Frzb – Secreted frizzled-related protein 3 in Mus musculus

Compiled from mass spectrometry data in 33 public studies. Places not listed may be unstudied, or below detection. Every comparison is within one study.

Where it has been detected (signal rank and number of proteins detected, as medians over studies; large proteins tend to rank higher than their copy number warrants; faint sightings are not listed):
pancreatic islets: rank 1300 of 5700 (6 studies, 21 to 3500)
cerebrospinal fluid: rank 1200 of 2200 (1 study)
pancreatic beta cells: rank 1300 of 2700 (2 studies, 500 to 2100)
peripheral nerve: rank 1600 of 2900 (1 study)
sciatic nerve: rank 2300 of 6400 (5 studies, 1800 to 3400)
nucleus pulposus: rank 2000 of 4300 (1 study)
thoracic aorta: rank 2700 of 7900 (1 study)
sperm: rank 1900 of 3800 (2 studies, 1400 to 2500)
testis: rank 2300 of 5200 (3 studies, 2100 to 2700)
aorta: rank 1600 of 2500 (2 studies, 850 to 2400)
anterior presomitic mesoderm: rank 3700 of 7500 (1 study)
dorsal root ganglion: rank 4100 of 8800 (2 studies, 3500 to 4800)
somites: rank 4000 of 7500 (1 study)
posterior presomitic mesoderm: rank 4000 of 7400 (1 study)

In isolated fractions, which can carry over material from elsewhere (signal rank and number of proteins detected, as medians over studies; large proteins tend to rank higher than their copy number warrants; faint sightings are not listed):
cancer-associated fibroblasts, culture medium: rank 600 of 3400 (1 study)

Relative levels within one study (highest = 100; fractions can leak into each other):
sciatic nerve 100, dorsal root ganglion 19, dorsal spinal cord 5

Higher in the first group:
high-fat diet vs normal chow diet — aorta arch of adult male Ldlr-/- mice — 11-fold (n=5)
high-fat diet vs regular chow diet, 6 months — aorta of Ldlr-deficient mice — 4.1-fold (n=4)
ischemia-reperfusion injury vs sham, both on control diet — kidney of male mice — 2.6-fold (n=3)
round spermatids vs late diplotene spermatocytes — sorted male germ cells from mouse testis — 3-fold (n=3)
zygotene vs leptotene spermatocytes — sorted male germ cells from mouse testis — 6.6-fold (n=3)
early pachytene vs zygotene spermatocytes — sorted male germ cells from mouse testis — 3-fold (n=3)
4 weeks vs 1 week of age — spleen of C57BL/6J mice — 1.8-fold (n=10)
smooth muscle-specific LRP1 knockout vs wild type — superior mesenteric artery of 14-week-old mice — quantified only in LRP1 knockout (n=4)

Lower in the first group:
beta-cell Vps41 knockout vs floxed control — pancreatic islets of female mice — 2.2-fold (n=3)
beta-cell Atg7 knockout vs littermate control — islets of Langerhans from young adult mice — 1.5-fold (n=3)
spared nerve injury vs sham surgery, 14 days after — sciatic nerve of 4-week-old female mice — 2.1-fold (n=5)
spared nerve injury vs sham surgery, 14 days after — sciatic nerve of 4-week-old male mice — 2.4-fold (n=6)
early diplotene vs late pachytene spermatocytes — sorted male germ cells from mouse testis — 2.3-fold (n=3)
Mov10l1 conditional knockout vs littermate control — testes of adult mice — 3.5-fold (n=5)

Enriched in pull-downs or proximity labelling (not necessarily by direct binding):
B2 SINE 5' fragment RNA pull-down vs biotin-only pull-down — sciatic nerve axoplasm of mice, pulled down with biotinylated RNA — 3.6-fold (n=3)
B2 SINE 3' fragment RNA pull-down vs biotin-only pull-down — sciatic nerve axoplasm of mice, pulled down with biotinylated RNA — 2.5-fold (n=3)

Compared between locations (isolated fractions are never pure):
nucleus vs whole cell input — mouse neural stem cells — 1.8-fold higher (n=4)
somites vs anterior PSM at timepoint 2 — Mus musculus — 1.5-fold lower (n=4)